Title: HRC, Sarcoplasmic reticulum histidine-rich calcium-binding protein in Homo sapiens

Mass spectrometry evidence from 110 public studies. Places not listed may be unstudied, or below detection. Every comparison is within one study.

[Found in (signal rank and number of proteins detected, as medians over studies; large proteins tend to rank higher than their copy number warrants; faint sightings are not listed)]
- right atrium: rank 190 of 5200 (2 studies, 120 to 270)
- left ventricle: rank 200 of 5000 (5 studies, 30 to 390)
- interventricular septum: rank 220 of 5400 (1 study)
- heart: rank 170 of 2400 (6 studies, 85 to 580)
- left ventricle myocardium: rank 190 of 2700 (3 studies, 160 to 310)
- left atrium: rank 280 of 5300 (1 study)
- left atrial appendage: rank 180 of 2200 (1 study)
- myocardium: rank 240 of 2800 (1 study)
- right ventricle myocardium: rank 240 of 2600 (1 study)
- skeletal muscle fibers: rank 230 of 2200 (7 studies, 120 to 540)
- cardiac organoids: rank 380 of 5200 (2 studies, 190 to 570)
- heart left ventricle: rank 310 of 3100 (5 studies, 250 to 360)
- soleus muscle: rank 430 of 4700 (2 studies, 140 to 720)
- right atrial appendage: rank 500 of 3900 (1 study)
- iPSC-derived cardiomyocytes: rank 570 of 4600 (6 studies, 190 to 2100)
- occipital artery: rank 560 of 4200 (1 study)
- type 2 skeletal muscle fibers: rank 380 of 1900 (1 study)
- type 1 skeletal muscle fibers: rank 390 of 1900 (1 study)
- muscle-tendon tissue: rank 520 of 3000 (1 study)
- skeletal muscle: rank 440 of 2100 (17 studies, middle half 320 to 550)
- temporal artery: rank 920 of 4200 (1 study)
- myotubes: rank 790 of 2500 (1 study)
- cardiac microtissue: rank 980 of 3300 (1 study)
- iPSC-derived cardiac cells: rank 1700 of 6800 (1 study)
- iPSC-derived myoblasts: rank 1700 of 5700 (1 study)
- stem cell-derived cardiomyocyte aggregates: rank 1400 of 4000 (1 study)
- mitral valve: rank 1300 of 3000 (1 study)
- MO3.13 cells: rank 1000 of 1700 (1 study)
- iPSC-derived cardioids: rank 2100 of 4600 (1 study)
- OCI-AML2 cells: rank 1800 of 2700 (1 study)
- cancer cell lines: rank 3200 of 7300 (1 study)
- K562 cells: rank 3300 of 7200 (10 studies, middle half 2700 to 4200)
- midbrain organoids: rank 3300 of 6300 (1 study)
- H460 cells: rank 3700 of 6500 (1 study)
- THP-1 cells: rank 3900 of 6300 (2 studies, 3700 to 4100)
- thoracic aorta: rank 4300 of 6800 (1 study)
- 2-cell embryo: rank 4100 of 6100 (1 study)
- blastocyst: rank 4000 of 5800 (1 study)
- kidney: rank 4400 of 6400 (1 study)
- lentoid bodies: rank 5200 of 8700 (1 study)
- induced neurons: rank 5000 of 7600 (3 studies, 3300 to 5200)
- HepG2 cells: rank 5600 of 8700 (2 studies, 5300 to 6000)

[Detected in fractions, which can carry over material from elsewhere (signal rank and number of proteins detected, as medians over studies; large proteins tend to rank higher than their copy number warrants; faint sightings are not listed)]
- iPSC-derived cardiomyocytes, culture medium: rank 110 of 1500 (1 study)

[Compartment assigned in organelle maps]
- endoplasmic reticulum/sarcoplasmic reticulum: iPSC-CMs

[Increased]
- brain microvessels isolated from post-mortem human cortex; development group (neonates and infants) vs children and adults: 1.6-fold (n=10)
- human embryonic stem cell-derived skeletal muscle myotubes (GENEA016 line) differentiated in culture; testosterone, follistatin and myokine cocktail combined vs untreated: 2.9-fold (n=3)
- human embryonic stem cell-derived skeletal muscle myotubes (GENEA016 line) differentiated in culture; follistatin vs untreated: 2.6-fold (n=3)
- H9 human embryonic stem cells differentiating into induced neurons by NGN2 induction; day 2 vs day 0 of neuronal differentiation: 6-fold (n=2)
- H9 human embryonic stem cells differentiating into induced neurons by NGN2 induction; day 4 vs day 0 of neuronal differentiation: 15-fold (n=2)
- H9 human embryonic stem cells differentiating into induced neurons by NGN2 induction; day 6 vs day 0 of neuronal differentiation: 11-fold (n=2)
- H9 human embryonic stem cells differentiating into induced neurons by NGN2 induction; day 8 vs day 0 of neuronal differentiation: 11-fold (n=2); this study has 2 more such comparisons
- human iPSC-derived cells carrying doxycycline-inducible NGN2, cultured feeder-free; day 7 of neuronal induction vs undifferentiated iPSCs: quantified only in Day 7 neurons (n=3)
- human iPSC-derived cells carrying doxycycline-inducible NGN2, cultured feeder-free; day 14 of neuronal induction vs undifferentiated iPSCs: quantified only in Day 14 neurons (n=3)
- human iPSC-derived cardiomyocytes; day 60 vs day 5 of maturation, wild type: 26-fold (n=3)
- human iPSC-derived cardiomyocytes; day 60 vs day 5 of maturation, cTnC D65A mutant: 8.6-fold (n=3)
- human KOLF2.1J iPSCs differentiated into neurons in culture; day 3 of neuronal differentiation vs undifferentiated iPSCs: 14-fold (n=5)
- human KOLF2.1J iPSCs differentiated into neurons in culture; day 7 of neuronal differentiation vs undifferentiated iPSCs: 23-fold (n=5)
- human KOLF2.1J iPSCs differentiated into neurons in culture; day 10 of neuronal differentiation vs undifferentiated iPSCs: 17-fold (n=5)
- human KOLF2.1J iPSCs differentiated into neurons in culture; day 14 of neuronal differentiation vs undifferentiated iPSCs: 8.6-fold (n=5)
- human KOLF2.1J iPSCs differentiated into neurons in culture; day 21 of neuronal differentiation vs undifferentiated iPSCs: 3.2-fold (n=5)
- human NGN3-inducible iPSC-derived neurons (NGN3m line) differentiated in culture; day 5 vs day 0 of doxycycline-induced NGN3 differentiation: quantified only in Day 5 (n=3)
- human NGN3-inducible iPSC-derived neurons (NGN3m line) differentiated in culture; day 5 vs day 3 of doxycycline-induced NGN3 differentiation: 2.1-fold (n=3)
- human K562 cells with SNORD91A gene inactivated; PMA vs untreated, in SNORD91A-inactivated cells: 3.1-fold (n=4)
- kidney organoids differentiated from human induced pluripotent stem cells; day 34 vs day 22 of differentiation: 2.2-fold (n=3)
- immortalized human KM155C25 skeletal muscle satellite cells; differentiation day 2 (48 h) vs proliferating myoblasts (day -1): 2.1-fold (n=3)
- immortalized human KM155C25 skeletal muscle satellite cells; differentiation day 3 (72 h) vs proliferating myoblasts (day -1): 5.6-fold (n=3)
- immortalized human KM155C25 skeletal muscle satellite cells; differentiation day 4 (96 h) vs proliferating myoblasts (day -1): 8.8-fold (n=3)
- primary human myotubes differentiated in culture from skeletal muscle myoblasts in serum-free medium; IGF1 supplementation vs none, day 3 of differentiation: 4.2-fold (n=4)
- primary human myotubes differentiated in culture from skeletal muscle myoblasts in serum-free medium; IGF1 supplementation vs none, day 5 of differentiation: 1.7-fold (n=4)
- primary human myotubes differentiated in culture from skeletal muscle myoblasts in serum-free medium; day 10 vs day 1 of differentiation, without IGF1: 110-fold (n=4)
- primary human myotubes differentiated in culture from skeletal muscle myoblasts in serum-free medium; day 10 vs day 1 of differentiation, with IGF1: 180-fold (n=4)
- human RD embryonal rhabdomyosarcoma cells; STAU1 knockdown vs control: 2-fold (n=3)

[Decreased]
- human induced pluripotent stem cells differentiated into keratinocytes in culture; day 17 of differentiation vs day 0: quantified only in Day 0 (n=5)
- human K562 chronic myeloid leukemia cells and their imatinib-resistant derivative ImR; imatinib-resistant ImR vs parental K562, both drug-free: 2.9-fold (n=4)
- early-stage non-small cell lung cancer tumours; large cell carcinoma vs adenocarcinoma: 1.4-fold (n=22)
- pancreatic cells differentiated in vitro from human embryonic stem cell line HUES8; day 59 duct-like organoids vs day 13 pancreatic progenitors: 1.5-fold (n=3)
- urine of adult people; CKD stage 5 vs healthy controls: 31-fold (n=6)

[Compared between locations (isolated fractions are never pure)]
- Homo sapiens iPSC-derived cortical neurons; neurites vs somata, wild-type ZNF804A: 2.1-fold lower (n=5)

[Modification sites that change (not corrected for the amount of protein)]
- S119 phosphorylation (P23327): left ventricle myocardium of adult humans; advanced heart failure vs non-failing control: 1.9-fold lower (n=8)
- S145 phosphorylation (P23327): left ventricle myocardium of adult humans; advanced heart failure vs non-failing control: 2.6-fold lower (n=8)
- S145 phosphorylation (P23327): human pluripotent stem cells differentiating into cerebral organoids; 4 days vs 0 min of differentiation: 1.8-fold lower (n=4)
- S145 phosphorylation (P23327): human pluripotent stem cells differentiating into cerebral organoids; 8 days vs 0 min of differentiation: 1.8-fold lower (n=4)
- S333 phosphorylation (P23327): left ventricle myocardium of adult humans; advanced heart failure vs non-failing control: 2.2-fold lower (n=8)
- S431 phosphorylation (P23327): left ventricle myocardium of adult humans; advanced heart failure vs non-failing control: 1.7-fold lower (n=8)
- S431 phosphorylation (P23327): human pluripotent stem cells differentiating into cerebral organoids; 4 days vs 0 min of differentiation: 1.7-fold lower (n=4)
- S457 phosphorylation (P23327): left ventricle myocardium of adult humans; advanced heart failure vs non-failing control: 4.5-fold lower (n=8)
- S494 phosphorylation (P23327): human cardiac organoids derived from pluripotent stem cells in culture; mavacamten vs DMSO control: quantified only in Mavacamten (n=4)
- S563 phosphorylation (P23327): left ventricle myocardium of adult humans; advanced heart failure vs non-failing control: 3.9-fold lower (n=8)
- S567 phosphorylation (P23327): left ventricle myocardium of adult humans; advanced heart failure vs non-failing control: 1.6-fold lower (n=8)